Rattus norvegicus Cyclin-dependent kinases regulatory subunit (Cks1b)

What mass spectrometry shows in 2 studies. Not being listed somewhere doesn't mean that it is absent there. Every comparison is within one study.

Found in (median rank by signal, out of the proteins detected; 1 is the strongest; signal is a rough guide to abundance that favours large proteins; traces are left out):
* heart primordium | rank 2100 of 7200 (1 study)
* primitive heart tube | rank 2400 of 7100 (1 study)

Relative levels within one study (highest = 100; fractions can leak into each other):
* fractions of INS-1E cells: cytoplasm 100, whole 18, nucleus 4

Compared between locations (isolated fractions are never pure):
* Rattus norvegicus INS-1E cells | cytoplasm vs total lysate | 4.1x higher (n=3)